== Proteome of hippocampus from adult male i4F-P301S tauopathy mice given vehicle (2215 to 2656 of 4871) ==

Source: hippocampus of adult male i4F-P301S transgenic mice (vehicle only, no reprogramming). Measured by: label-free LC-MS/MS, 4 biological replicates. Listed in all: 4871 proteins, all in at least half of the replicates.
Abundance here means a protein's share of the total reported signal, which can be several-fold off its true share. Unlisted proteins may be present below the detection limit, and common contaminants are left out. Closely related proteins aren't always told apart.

2215. Lsm4 – U6 snRNA-associated Sm-like protein LSm4  30 ppm
2216. Armc6 – Armadillo repeat-containing protein 6  30 ppm
2217. Arhgef6 – Rho guanine nucleotide exchange factor 6  30 ppm
2218. Reep5 – Receptor expression-enhancing protein 5  30 ppm
2219. Nck1 – SH2/SH3 adapter protein Nck1  30 ppm
2220. Rgs7bp – Regulator of G-protein signaling 7-binding protein  30 ppm
2221. Wdr45 – WD repeat domain phosphoinositide-interacting protein 4  30 ppm
2222. Pts – 6-pyruvoyl tetrahydrobiopterin synthase  30 ppm
2223. Rab11fip2 – Rab11 family-interacting protein 2  30 ppm
2224. Slc9a6 – Sodium/hydrogen exchanger 6  30 ppm
2225. Stim1 – Stromal interaction molecule 1  30 ppm
2226. Snrnp70 – U1 small nuclear ribonucleoprotein 70 kDa  30 ppm
2227. Sez6l – Seizure 6-like protein  30 ppm
2228. Diaph1 – Protein diaphanous homolog 1  30 ppm
2229. Gcsh – Glycine cleavage system H protein, mitochondrial  30 ppm
2230. Psme3 – Proteasome activator complex subunit 3  30 ppm
2231. Cope – Coatomer subunit epsilon  30 ppm
2232. Snap47 – Synaptosomal-associated protein 47  30 ppm
2233. Sipa1l3 – Signal-induced proliferation-associated 1-like protein 3  30 ppm
2234. Ndufaf2 – NADH dehydrogenase [ubiquinone] 1 alpha subcomplex assembly factor 2  30 ppm
2235. Kiaa1671 – Uncharacterized protein KIAA1671  30 ppm
2236. Fn1 – Fibronectin  30 ppm
2237. Rhot2 – Mitochondrial Rho GTPase 2  30 ppm
2238. Cyth2 – Cytohesin-2  30 ppm
2239. Atp2c1 – Calcium-transporting ATPase type 2C member 1  30 ppm
2240. Gba2 – Non-lysosomal glucosylceramidase  30 ppm
2241. Nucks1 – Nuclear ubiquitous casein and cyclin-dependent kinase substrate 1  29 ppm
2242. Commd3 – COMM domain-containing protein 3  29 ppm
2243. Prrc2a – Protein PRRC2A  29 ppm
2244. Ncln – BOS complex subunit NCLN  29 ppm
2245. Jpt1 – Jupiter microtubule associated homolog 1  29 ppm
2246. Fam169a – Soluble lamin-associated protein of 75 kDa  29 ppm
2247. Hint3 – Adenosine 5'-monophosphoramidase HINT3  29 ppm
2248. Mios – GATOR2 complex protein MIOS  29 ppm
2249. Fsd1l – FSD1-like protein  29 ppm
2250. Scyl2 – SCY1-like protein 2  29 ppm
2251. Scrg1 – Scrapie-responsive protein 1  29 ppm
2252. Lhpp – Phospholysine phosphohistidine inorganic pyrophosphate phosphatase  29 ppm
2253. Katnal1 – Katanin p60 ATPase-containing subunit A-like 1  29 ppm
2254. Ipo5 – Importin-5  29 ppm
2255. Pdpk1 – 3-phosphoinositide-dependent protein kinase 1  29 ppm
2256. Cbr4 – 3-oxoacyl-[acyl-carrier-protein] reductase  29 ppm
2257. Chkb – Choline/ethanolamine kinase  29 ppm
2258. Tbcel – Tubulin-specific chaperone cofactor E-like protein  29 ppm
2259. Hspbp1 – Hsp70-binding protein 1  29 ppm
2260. Gprc5b – G-protein coupled receptor family C group 5 member B  29 ppm
2261. Wdfy3 – WD repeat and FYVE domain-containing protein 3  29 ppm
2262. Selenbp1 – Methanethiol oxidase  29 ppm
2263. Anks1b – Ankyrin repeat and sterile alpha motif domain-containing protein 1B  29 ppm
2264. Ciapin1 – Anamorsin  29 ppm
2265. Arvcf – Splicing regulator ARVCF  29 ppm
2266. Psmf1 – Proteasome inhibitor PI31 subunit  29 ppm
2267. Adgrb1 – Adhesion G protein-coupled receptor B1  29 ppm
2268. Rae1 – mRNA export factor  29 ppm
2269. Nmral1 – NmrA-like family domain-containing protein 1  29 ppm
2270. Nt5c2 – Cytosolic purine 5'-nucleotidase  29 ppm
2271. Stx16 – Syntaxin-16  29 ppm
2272. Rgs12 – Regulator of G-protein signaling 12  29 ppm
2273. Rps6ka5 – Ribosomal protein S6 kinase alpha-5  29 ppm
2274. Dnajb1 – DnaJ homolog subfamily B member 1  29 ppm
2275. Ppp2cb – Serine/threonine-protein phosphatase 2A catalytic subunit beta isoform  29 ppm
2276. Fbl – rRNA 2'-O-methyltransferase fibrillarin  29 ppm
2277. Agap3 – Arf-GAP with GTPase, ANK repeat and PH domain-containing protein 3  29 ppm
2278. Syt17 – Synaptotagmin-17  29 ppm
2279. Atp6ap2 – Renin receptor  28 ppm
2280. Arsa – Arylsulfatase A  28 ppm
2281. Desi1 – Desumoylating isopeptidase 1  28 ppm
2282. Aldh1l2 – Mitochondrial 10-formyltetrahydrofolate dehydrogenase  28 ppm
2283. Skic8 – Superkiller complex protein 8  28 ppm
2284. Camk1 – Calcium/calmodulin-dependent protein kinase type 1  28 ppm
2285. Ubfd1 – Ubiquitin domain-containing protein UBFD1  28 ppm
2286. Dcaf7 – DDB1- and CUL4-associated factor 7  28 ppm
2287. Ppp2r2d – Serine/threonine-protein phosphatase 2A 55 kDa regulatory subunit B delta isoform  28 ppm
2288. Map2k6 – Dual specificity mitogen-activated protein kinase kinase 6  28 ppm
2289. Cfap36 – Cilia- and flagella-associated protein 36  28 ppm
2290. Dctn6 – Dynactin subunit 6  28 ppm
2291. Adi1 – Acireductone dioxygenase  28 ppm
2292. Eci2 – Enoyl-CoA delta isomerase 2  28 ppm
2293. Tm9sf4 – Transmembrane 9 superfamily member 4  28 ppm
2294. Ift22 – Intraflagellar transport protein 22 homolog  28 ppm
2295. Mettl26 – Methyltransferase-like 26  28 ppm
2296. Usp24 – Ubiquitin carboxyl-terminal hydrolase 24  28 ppm
2297. Yjefn3 – YjeF N-terminal domain-containing protein 3  28 ppm
2298. Aldh3b1 – Aldehyde dehydrogenase family 3 member B1  28 ppm
2299. Itm2b – Integral membrane protein 2B  28 ppm
2300. Cpd – Carboxypeptidase D  28 ppm
2301. Ap3b1 – AP-3 complex subunit beta-1  28 ppm
2302. Tk2 – Thymidine kinase 2, mitochondrial  28 ppm
2303. Supv3l1 – ATP-dependent RNA helicase SUPV3L1, mitochondrial  28 ppm
2304. Mri1 – Methylthioribose-1-phosphate isomerase  28 ppm
2305. Lamtor5 – Ragulator complex protein LAMTOR5  28 ppm
2306. U2surp – U2 snRNP-associated SURP motif-containing protein  28 ppm
2307. Kpna6 – Importin subunit alpha-7  28 ppm
2308. Des – Desmin  28 ppm
2309. Hspa12b – Heat shock 70 kDa protein 12B  28 ppm
2310. Usp8 – Ubiquitin carboxyl-terminal hydrolase 8  28 ppm
2311. Mrps22 – Small ribosomal subunit protein mS22  28 ppm
2312. Abcf3 – ATP-binding cassette sub-family F member 3  28 ppm
2313. Slc6a7 – Sodium-dependent proline transporter  28 ppm
2314. Lzic – Protein LZIC  28 ppm
2315. Camsap2 – Calmodulin-regulated spectrin-associated protein 2  28 ppm
2316. Tm9sf2 – Transmembrane 9 superfamily member 2  27 ppm
2317. Macrod2 – ADP-ribose glycohydrolase MACROD2  27 ppm
2318. Tmed10 – Transmembrane emp24 domain-containing protein 10  27 ppm
2319. Niban2 – Protein Niban 2  27 ppm
2320. Umps – Uridine 5'-monophosphate synthase  27 ppm
2321. Fdx2 – Ferredoxin-2, mitochondrial  27 ppm
2322. Ppp6r1 – Serine/threonine-protein phosphatase 6 regulatory subunit 1  27 ppm
2323. Slc25a51 – Mitochondrial nicotinamide adenine dinucleotide transporter SLC25A51  27 ppm
2324. Slc25a1 – Tricarboxylate transport protein, mitochondrial  27 ppm
2325. Trim46 – Tripartite motif-containing protein 46  27 ppm
2326. Tcp11l1 – T-complex protein 11-like protein 1  27 ppm
2327. Nqo2 – Ribosyldihydronicotinamide dehydrogenase [quinone]  27 ppm
2328. Myo1d – Unconventional myosin-Id  27 ppm
2329. Abhd11 – sn-1-specific diacylglycerol lipase ABHD11  27 ppm
2330. Nop56 – Nucleolar protein 56  27 ppm
2331. Nrp1 – Neuropilin-1  27 ppm
2332. Selenof – Selenoprotein F  27 ppm
2333. Usp4 – Ubiquitin carboxyl-terminal hydrolase 4  27 ppm
2334. Dpp7 – Dipeptidyl peptidase 2  27 ppm
2335. Bcl2l13 – Bcl-2-like protein 13  27 ppm
2336. Pls1 – Plastin-1  27 ppm
2337. Prkaa1 – 5'-AMP-activated protein kinase catalytic subunit alpha-1  27 ppm
2338. Ccdc88a – Girdin  27 ppm
2339. Commd9 – COMM domain-containing protein 9  27 ppm
2340. Tigar – Fructose-2,6-bisphosphatase TIGAR  27 ppm
2341. Rftn2 – Raftlin-2  27 ppm
2342. Folh1 – Glutamate carboxypeptidase 2  27 ppm
2343. Fbll1 – RNA 2'-O-methyltransferase FBLL1  27 ppm
2344. Thsd7a – Thrombospondin type-1 domain-containing protein 7A  27 ppm
2345. Rap2a – Ras-related protein Rap-2a  27 ppm
2346. Klhl22 – Kelch-like protein 22  27 ppm
2347. Ociad2 – OCIA domain-containing protein 2  27 ppm
2348. Mcat – Malonyl-CoA-acyl carrier protein transacylase, mitochondrial  27 ppm
2349. Rexo2 – Oligoribonuclease, mitochondrial  27 ppm
2350. Syt3 – Synaptotagmin-3  27 ppm
2351. Pbp2 – Phosphatidylethanolamine-binding protein 2  27 ppm
2352. Coq3 – Ubiquinone biosynthesis O-methyltransferase, mitochondrial  27 ppm
2353. Gns – N-acetylglucosamine-6-sulfatase  27 ppm
2354. Macroh2a2 – Core histone macro-H2A.2  27 ppm
2355. Hectd3 – E3 ubiquitin-protein ligase HECTD3  27 ppm
2356. Add2 – Beta-adducin  27 ppm
2357. Arih1 – E3 ubiquitin-protein ligase ARIH1  26 ppm
2358. Jup – Junction plakoglobin  26 ppm
2359. Ccdc177 – Coiled-coil domain-containing protein 177  26 ppm
2360. Rbmxl1 – RNA binding motif protein, X-linked-like-1  26 ppm
2361. Znf326 – DBIRD complex subunit ZNF326  26 ppm
2362. Gmpr2 – GMP reductase 2  26 ppm
2363. Prkaa2 – 5'-AMP-activated protein kinase catalytic subunit alpha-2  26 ppm
2364. Hccs – Holocytochrome c-type synthase  26 ppm
2365. Acp6 – Lysophosphatidic acid phosphatase type 6  26 ppm
2366. Pepd – Xaa-Pro dipeptidase  26 ppm
2367. Smyd5 – Protein-lysine N-trimethyltransferase SMYD5  26 ppm
2368. Mrpl39 – Large ribosomal subunit protein mL39  26 ppm
2369. Tusc2 – Tumor suppressor candidate 2  26 ppm
2370. Tmem263 – Transmembrane protein 263  26 ppm
2371. Eps8 – Epidermal growth factor receptor kinase substrate 8  26 ppm
2372. Ptpn4 – Tyrosine-protein phosphatase non-receptor type 4  26 ppm
2373. Inpp5a – Inositol polyphosphate-5-phosphatase A  26 ppm
2374. Phkb – Phosphorylase b kinase regulatory subunit beta  26 ppm
2375. Sorbs1 – Sorbin and SH3 domain-containing protein 1  26 ppm
2376. Rabgef1 – Rab5 GDP/GTP exchange factor  26 ppm
2377. Preb – Guanine nucleotide-exchange factor SEC12  26 ppm
2378. Ddc – Aromatic-L-amino-acid decarboxylase  26 ppm
2379. Otud6b – Deubiquitinase OTUD6B  26 ppm
2380. Apip – Methylthioribulose-1-phosphate dehydratase  26 ppm
2381. Raly – RNA-binding protein Raly  26 ppm
2382. Mkln1 – Muskelin  26 ppm
2383. Bcas3 – BCAS3 microtubule associated cell migration factor  26 ppm
2384. Ap3m1 – AP-3 complex subunit mu-1  26 ppm
2385. Agpat1 – 1-acyl-sn-glycerol-3-phosphate acyltransferase alpha  26 ppm
2386. Ncstn – Nicastrin  26 ppm
2387. Dgke – Diacylglycerol kinase epsilon  26 ppm
2388. Mtss2 – Protein MTSS 2  26 ppm
2389. Scg3 – Secretogranin-3  26 ppm
2390. Lyplal1 – Lysophospholipase-like protein 1  26 ppm
2391. Ttc39c – Tetratricopeptide repeat protein 39C  26 ppm
2392. Nhlrc2 – NHL repeat-containing protein 2  26 ppm
2393. Trappc12 – Trafficking protein particle complex subunit 12  26 ppm
2394. Ubl5 – Ubiquitin-like protein 5  26 ppm
2395. Stxbp3 – Syntaxin-binding protein 3  25 ppm
2396. Ssr1 – Translocon-associated protein subunit alpha  25 ppm
2397. Gng5 – Guanine nucleotide-binding protein G(I)/G(S)/G(O) subunit gamma-5  25 ppm
2398. Creld1 – Protein disulfide isomerase Creld1  25 ppm
2399. Metap1 – Methionine aminopeptidase 1  25 ppm
2400. Ndufa3 – NADH dehydrogenase [ubiquinone] 1 alpha subcomplex subunit 3  25 ppm
2401. Ppm1b – Protein phosphatase 1B  25 ppm
2402. Gabrb1 – Gamma-aminobutyric acid receptor subunit beta-1  25 ppm
2403. Atp13a1 – Endoplasmic reticulum transmembrane helix translocase  25 ppm
2404. Fez1 – Fasciculation and elongation protein zeta-1  25 ppm
2405. Mrtfb – Myocardin-related transcription factor B  25 ppm
2406. Comt – Catechol O-methyltransferase  25 ppm
2407. Nrip2 – Nuclear receptor-interacting protein 2  25 ppm
2408. Nt5e – 5'-nucleotidase  25 ppm, found in 2 of 4
2409. Abcf1 – ATP-binding cassette sub-family F member 1  25 ppm
2410. Kras – GTPase KRas  25 ppm
2411. Spta1 – Spectrin alpha chain, erythrocytic 1  25 ppm
2412. Tbce – Tubulin-specific chaperone E  25 ppm
2413. Rcn1 – Reticulocalbin-1  25 ppm
2414. Rilpl1 – RILP-like protein 1  25 ppm
2415. Lysmd1 – LysM and putative peptidoglycan-binding domain-containing protein 1  25 ppm
2416. Rmc1 – Regulator of MON1-CCZ1 complex  25 ppm
2417. Add1 – Alpha-adducin  25 ppm
2418. Rap1gap2 – Rap1 GTPase-activating protein 2  25 ppm
2419. Stau1 – Double-stranded RNA-binding protein Staufen homolog 1  25 ppm
2420. Uros – Uroporphyrinogen-III synthase  25 ppm
2421. Mfap1a – Microfibrillar-associated protein 1A  25 ppm
2422. Traf3 – TNF receptor-associated factor 3  25 ppm
2423. Pmm2 – Phosphomannomutase 2  25 ppm
2424. Spon1 – Spondin-1  25 ppm
2425. Frmd8 – FERM domain-containing protein 8  25 ppm
2426. Plppr2 – Phospholipid phosphatase-related protein type 2  25 ppm
2427. Necab1 – N-terminal EF-hand calcium-binding protein 1  25 ppm
2428. Iah1 – Isoamyl acetate-hydrolyzing esterase 1 homolog  25 ppm
2429. Kcna4 – Potassium voltage-gated channel subfamily A member 4  25 ppm
2430. Smpd1 – Sphingomyelin phosphodiesterase  25 ppm
2431. Wdfy1 – WD repeat and FYVE domain-containing protein 1  25 ppm
2432. Tmcc2 – Transmembrane and coiled-coil domains protein 2  25 ppm
2433. Pik3c3 – Phosphatidylinositol 3-kinase catalytic subunit type 3  25 ppm
2434. Pabpn1 – Polyadenylate-binding protein 2  25 ppm
2435. Nmt2 – Glycylpeptide N-tetradecanoyltransferase 2  24 ppm
2436. Gpt2 – Alanine aminotransferase 2  24 ppm
2437. Dpp8 – Dipeptidyl peptidase 8  24 ppm
2438. Pick1 – PRKCA-binding protein  24 ppm
2439. Hbs1l – HBS1-like protein  24 ppm
2440. Golga1 – Golgin subfamily A member 1  24 ppm
2441. Mtnd1 – NADH-ubiquinone oxidoreductase chain 1  24 ppm
2442. Surf4 – Surfeit locus protein 4  24 ppm
2443. Lgals1 – Galectin-1  24 ppm
2444. Tmem126a – Transmembrane protein 126A  24 ppm
2445. Maged1 – Melanoma-associated antigen D1  24 ppm
2446. Snw1 – SNW domain-containing protein 1  24 ppm
2447. Ache – Acetylcholinesterase  24 ppm
2448. Vps51 – Vacuolar protein sorting-associated protein 51 homolog  24 ppm
2449. Arl1 – ADP-ribosylation factor-like protein 1  24 ppm
2450. Iba57 – Iron-sulfur cluster assembly factor IBA57, mitochondrial  24 ppm
2451. Pi4k2a – Phosphatidylinositol 4-kinase type 2-alpha  24 ppm
2452. Trappc1 – Trafficking protein particle complex subunit 1  24 ppm
2453. Dpy30 – Protein dpy-30 homolog  24 ppm
2454. Bltp3b – Bridge-like lipid transfer protein family member 3B  24 ppm
2455. Hsdl1 – Inactive hydroxysteroid dehydrogenase-like protein 1  24 ppm
2456. Akap7 – A-kinase anchor protein 7 isoform alpha  24 ppm
2457. Hcn2 – Potassium/sodium hyperpolarization-activated cyclic nucleotide-gated channel 2  24 ppm
2458. Ifit1 – Antiviral innate immune response effector IFIT1  24 ppm, found in 3 of 4
2459. Pptc7 – Protein phosphatase PTC7 homolog  24 ppm
2460. Lsm6 – U6 snRNA-associated Sm-like protein LSm6  24 ppm
2461. Mpdz – Multiple PDZ domain protein  24 ppm
2462. Osbpl2 – Oxysterol-binding protein-related protein 2  24 ppm
2463. Ccz1 – Vacuolar fusion protein CCZ1 homolog  24 ppm
2464. Rbm12 – RNA-binding protein 12  24 ppm
2465. Rbsn – Rabenosyn-5  24 ppm
2466. Ccdc93 – Coiled-coil domain-containing protein 93  24 ppm
2467. Lrrc8a – Volume-regulated anion channel subunit LRRC8A  24 ppm
2468. Dip2b – Disco-interacting protein 2 homolog B  24 ppm
2469. Asph – Aspartyl/asparaginyl beta-hydroxylase  24 ppm
2470. Ddhd1 – Phospholipase DDHD1  24 ppm
2471. Osbpl8 – Oxysterol-binding protein-related protein 8  24 ppm
2472. Rufy3 – Protein RUFY3  24 ppm
2473. Itm2c – Integral membrane protein 2C  24 ppm
2474. Usp9y – Ubiquitin carboxyl-terminal hydrolase 9Y  24 ppm
2475. Selenoo – Protein adenylyltransferase SelO, mitochondrial  23 ppm
2476. Tango2 – Transport and Golgi organization 2 homolog  23 ppm
2477. Mon2 – Protein MON2 homolog  23 ppm
2478. Arhgdib – Rho GDP-dissociation inhibitor 2  23 ppm
2479. Ralbp1 – RalA-binding protein 1  23 ppm
2480. Rgs6 – Regulator of G-protein signaling 6  23 ppm
2481. Cplx3 – Complexin-3  23 ppm
2482. Rabgap1 – Rab GTPase-activating protein 1  23 ppm
2483. Slc4a1 – Band 3 anion transport protein  23 ppm
2484. Rgs17 – Regulator of G-protein signaling 17  23 ppm
2485. Cacna1b – Voltage-dependent N-type calcium channel subunit alpha-1B  23 ppm
2486. Itgb8 – Integrin beta-8  23 ppm
2487. Snrpd1 – Small nuclear ribonucleoprotein Sm D1  23 ppm
2488. Rtn4ip1 – NAD(P)H oxidoreductase RTN4IP1, mitochondrial  23 ppm
2489. Stard10 – START domain-containing protein 10  23 ppm
2490. Dhrs7 – Dehydrogenase/reductase SDR family member 7  23 ppm
2491. Lrrtm1 – Leucine-rich repeat transmembrane neuronal protein 1  23 ppm
2492. Micos13 – MICOS complex subunit MIC13  23 ppm
2493. Fry – Protein furry homolog  23 ppm
2494. Kpna1 – Importin subunit alpha-5  23 ppm
2495. Nanp – N-acylneuraminate-9-phosphatase  23 ppm
2496. Ttc1 – Tetratricopeptide repeat protein 1  23 ppm
2497. Sqor – Sulfide:quinone oxidoreductase, mitochondrial  23 ppm
2498. Rps29 – Small ribosomal subunit protein uS14  23 ppm
2499. Wdr91 – WD repeat-containing protein 91  23 ppm
2500. Ccdc25 – Coiled-coil domain-containing protein 25  23 ppm
2501. Pacsin3 – Protein kinase C and casein kinase II substrate protein 3  23 ppm
2502. Kif3b – Kinesin-like protein KIF3B  23 ppm
2503. Abhd4 – (Lyso)-N-acylphosphatidylethanolamine lipase  23 ppm
2504. Ubtf – Nucleolar transcription factor 1  23 ppm
2505. Elavl2 – ELAV-like protein 2  23 ppm
2506. Rufy1 – RUN and FYVE domain-containing protein 1  23 ppm
2507. Mpc2 – Mitochondrial pyruvate carrier 2  23 ppm
2508. Pnpla8 – Calcium-independent phospholipase A2-gamma  23 ppm
2509. Rcc1 – Regulator of chromosome condensation  23 ppm
2510. Znf207 – BUB3-interacting and GLEBS motif-containing protein ZNF207  23 ppm
2511. Srsf4 – Serine/arginine-rich splicing factor 4  23 ppm
2512. Capzb – F-actin-capping protein subunit beta  23 ppm
2513. Abca1 – Phospholipid-transporting ATPase ABCA1  23 ppm, found in 3 of 4
2514. Nhsl2 – NHS-like protein 2  23 ppm
2515. Nrxn2 – Neurexin-2  23 ppm
2516. Mical1 – [F-actin]-monooxygenase MICAL1  23 ppm
2517. Ccar1 – Cell division cycle and apoptosis regulator protein 1  23 ppm
2518. Spryd4 – SPRY domain-containing protein 4  23 ppm
2519. Svop – Synaptic vesicle 2-related protein  23 ppm
2520. Smpd3 – Sphingomyelin phosphodiesterase 3  23 ppm
2521. Commd10 – COMM domain-containing protein 10  23 ppm
2522. Ctsa – Lysosomal protective protein  23 ppm
2523. Dars2 – Aspartate--tRNA ligase, mitochondrial  23 ppm
2524. Pycard – Apoptosis-associated speck-like protein containing a CARD  23 ppm
2525. Hectd1 – E3 ubiquitin-protein ligase HECTD1  23 ppm
2526. Mrpl23 – Large ribosomal subunit protein uL23m  22 ppm
2527. Emb – Embigin  22 ppm
2528. Myl9 – Myosin regulatory light polypeptide 9  22 ppm
2529. Vps4b – Vacuolar protein sorting-associated protein 4B  22 ppm
2530. Stx17 – Syntaxin-17  22 ppm
2531. Tenm3 – Teneurin-3  22 ppm
2532. Ephx2 – Bifunctional epoxide hydrolase 2  22 ppm
2533. Ppp1r1b – Protein phosphatase 1 regulatory subunit 1B  22 ppm
2534. Ankfy1 – Rabankyrin-5  22 ppm
2535. Dctn5 – Dynactin subunit 5  22 ppm
2536. Vamp7 – Vesicle-associated membrane protein 7  22 ppm
2537. Gfm2 – Ribosome-releasing factor 2, mitochondrial  22 ppm
2538. Ppat – Amidophosphoribosyltransferase  22 ppm
2539. Mrpl13 – Large ribosomal subunit protein uL13m  22 ppm
2540. Babam1 – BRISC and BRCA1-A complex member 1  22 ppm
2541. Pnn – Pinin  22 ppm
2542. Bsdc1 – BSD domain-containing protein 1  22 ppm
2543. Itfg1 – T-cell immunomodulatory protein  22 ppm
2544. Akt3 – RAC-gamma serine/threonine-protein kinase  22 ppm
2545. Hcn1 – Potassium/sodium hyperpolarization-activated cyclic nucleotide-gated channel 1  22 ppm
2546. Ptprj – Receptor-type tyrosine-protein phosphatase eta  22 ppm
2547. Acsf3 – Malonate--CoA ligase ACSF3, mitochondrial  22 ppm
2548. Lclat1 – Lysocardiolipin acyltransferase 1  22 ppm
2549. Crbn – Protein cereblon  22 ppm
2550. S100a16 – Protein S100-A16  22 ppm
2551. G3bp2 – Ras GTPase-activating protein-binding protein 2  22 ppm
2552. Carm1 – Histone-arginine methyltransferase CARM1  22 ppm
2553. Prrc2c – Protein PRRC2C  22 ppm
2554. Clic6 – Chloride intracellular channel protein 6  22 ppm
2555. Gcc2 – GRIP and coiled-coil domain-containing protein 2  22 ppm
2556. Bcat2 – Branched-chain-amino-acid aminotransferase, mitochondrial  22 ppm
2557. Mfn1 – Mitofusin-1  22 ppm
2558. Fhl1 – Four and a half LIM domains protein 1  22 ppm
2559. Lysmd2 – LysM and putative peptidoglycan-binding domain-containing protein 2  22 ppm
2560. Ctsl – Procathepsin L  22 ppm
2561. Mrps27 – Small ribosomal subunit protein mS27  22 ppm
2562. Hid1 – Protein HID1  22 ppm
2563. Dis3l2 – DIS3-like exonuclease 2  22 ppm
2564. Nudt16 – U8 snoRNA-decapping enzyme  22 ppm
2565. Exoc6b – Exocyst complex component 6B  22 ppm
2566. Slc27a1 – Long-chain fatty acid transport protein 1  22 ppm
2567. Gstt1 – Glutathione S-transferase theta-1  22 ppm
2568. Apbb1 – Amyloid beta precursor protein binding family B member 1  22 ppm
2569. Pcyox1l – Prenylcysteine oxidase 1-like  22 ppm
2570. Phldb1 – Pleckstrin homology-like domain family B member 1  22 ppm
2571. Itsn1 – Intersectin-1  22 ppm
2572. Thtpa – Thiamine-triphosphatase  22 ppm
2573. Eml2 – Echinoderm microtubule-associated protein-like 2  22 ppm
2574. Pomgnt2 – Protein O-linked-mannose beta-1,4-N-acetylglucosaminyltransferase 2  22 ppm
2575. Tph2 – Tryptophan 5-hydroxylase 2  21 ppm
2576. Pgam2 – Phosphoglycerate mutase 2  21 ppm
2577. Dhodh – Dihydroorotate dehydrogenase (quinone), mitochondrial  21 ppm
2578. Ica1 – Islet cell autoantigen 1  21 ppm
2579. Mark1 – Serine/threonine-protein kinase MARK1  21 ppm
2580. Serpina1d – Alpha-1-antitrypsin 1-4  21 ppm
2581. Stk38l – Serine/threonine-protein kinase 38-like  21 ppm
2582. Borcs5 – BLOC-1-related complex subunit 5  21 ppm
2583. Rpl39 – Large ribosomal subunit protein eL39  21 ppm
2584. Impdh1 – Inosine-5'-monophosphate dehydrogenase 1  21 ppm
2585. Actl6b – Actin-like protein 6B  21 ppm
2586. Itgb1 – Integrin beta-1  21 ppm
2587. Slc25a10 – Mitochondrial dicarboxylate carrier  21 ppm
2588. Micos10 – MICOS complex subunit Mic10  21 ppm
2589. Anp32e – Acidic leucine-rich nuclear phosphoprotein 32 family member E  21 ppm
2590. Cdk16 – Cyclin-dependent kinase 16  21 ppm
2591. Nudcd1 – NudC domain-containing protein 1  21 ppm
2592. Nenf – Neudesin  21 ppm
2593. Gfpt1 – Glutamine--fructose-6-phosphate aminotransferase [isomerizing] 1  21 ppm
2594. Pcp4l1 – Purkinje cell protein 4-like protein 1  21 ppm
2595. Cacna1a – Voltage-dependent P/Q-type calcium channel subunit alpha-1A  21 ppm
2596. Srp54 – Signal recognition particle subunit SRP54  21 ppm
2597. Arfgef1 – Brefeldin A-inhibited guanine nucleotide-exchange protein 1  21 ppm
2598. Mlc1 – Membrane protein MLC1  21 ppm
2599. Myh11 – Myosin-11  21 ppm
2600. Sgsm1 – Small G protein signaling modulator 1  21 ppm
2601. Sars1 – Serine--tRNA ligase, cytoplasmic  21 ppm
2602. Atg5 – Autophagy protein 5  21 ppm
2603. Drg1 – Developmentally-regulated GTP-binding protein 1  21 ppm
2604. Psmb9 – Proteasome subunit beta type-9  21 ppm
2605. Ccdc92 – Coiled-coil domain-containing protein 92  21 ppm
2606. Srsf10 – Serine/arginine-rich splicing factor 10  21 ppm
2607. Selenom – Selenoprotein M  21 ppm
2608. Smarce1 – SWI/SNF-related matrix-associated actin-dependent regulator of chromatin subfamily E member 1  21 ppm
2609. Mrrf – Ribosome-recycling factor, mitochondrial  21 ppm
2610. Adissp – Adipose-secreted signaling protein  21 ppm
2611. Ankrd28 – Serine/threonine-protein phosphatase 6 regulatory ankyrin repeat subunit A  21 ppm
2612. Rims1 – Regulating synaptic membrane exocytosis protein 1  21 ppm
2613. Mta2 – Metastasis-associated protein MTA2  21 ppm
2614. Ppil1 – Peptidyl-prolyl cis-trans isomerase-like 1  21 ppm
2615. Ube3c – Ubiquitin-protein ligase E3C  21 ppm
2616. Gfer – FAD-linked sulfhydryl oxidase ALR  21 ppm
2617. Carmil1 – F-actin-uncapping protein LRRC16A  21 ppm
2618. Rnf7 – RING-box protein 2  21 ppm
2619. Usp10 – Ubiquitin carboxyl-terminal hydrolase 10  20 ppm
2620. Ccs – Copper chaperone for superoxide dismutase  20 ppm
2621. Ehbp1 – EH domain-binding protein 1  20 ppm
2622. Dtx3 – Probable E3 ubiquitin-protein ligase DTX3  20 ppm
2623. Stambp – STAM-binding protein  20 ppm
2624. Golga3 – Golgin subfamily A member 3  20 ppm
2625. Slc6a9 – Sodium- and chloride-dependent glycine transporter 1  20 ppm
2626. Snap23 – Synaptosomal-associated protein 23  20 ppm
2627. Nacad – NAC-alpha domain-containing protein 1  20 ppm
2628. Pls3 – Plastin-3  20 ppm
2629. Rabggtb – Geranylgeranyl transferase type-2 subunit beta  20 ppm
2630. Inpp5j – Phosphatidylinositol 4,5-bisphosphate 5-phosphatase A  20 ppm
2631. Jcad – Junctional cadherin 5-associated protein  20 ppm
2632. Vps39 – Vam6/Vps39-like protein  20 ppm
2633. Ptprn – Receptor-type tyrosine-protein phosphatase-like N  20 ppm
2634. Uckl1 – Uridine-cytidine kinase-like 1  20 ppm
2635. Ube4b – Ubiquitin conjugation factor E4 B  20 ppm
2636. Chmp6 – Charged multivesicular body protein 6  20 ppm
2637. Fam81a – Protein FAM81A  20 ppm
2638. Efr3a – Protein EFR3 homolog A  20 ppm
2639. Rras – Ras-related protein R-Ras  20 ppm
2640. Dtd1 – D-aminoacyl-tRNA deacylase 1  20 ppm
2641. Coa7 – Cytochrome c oxidase assembly factor 7  20 ppm
2642. Trappc6b – Trafficking protein particle complex subunit 6B  20 ppm
2643. Golga2 – Golgin subfamily A member 2  20 ppm
2644. Slc30a1 – Proton-coupled zinc antiporter SLC30A1  20 ppm
2645. Fntb – Protein farnesyltransferase subunit beta  20 ppm
2646. Ccdc124 – Coiled-coil domain-containing protein 124  20 ppm
2647. Polr2h – DNA-directed RNA polymerases I, II, and III subunit RPABC3  20 ppm
2648. Uba3 – NEDD8-activating enzyme E1 catalytic subunit  20 ppm
2649. Cdk17 – Cyclin-dependent kinase 17  20 ppm
2650. Sdhc – Succinate dehydrogenase cytochrome b560 subunit, mitochondrial  20 ppm
2651. Apool – MICOS complex subunit Mic27  20 ppm
2652. Dzank1 – Double zinc ribbon and ankyrin repeat-containing protein 1  20 ppm
2653. Tubgcp2 – Gamma-tubulin complex component 2  20 ppm
2654. Cherp – Calcium homeostasis endoplasmic reticulum protein  20 ppm
2655. Nras – GTPase NRas  20 ppm
2656. Phaf1 – Phagosome assembly factor 1  20 ppm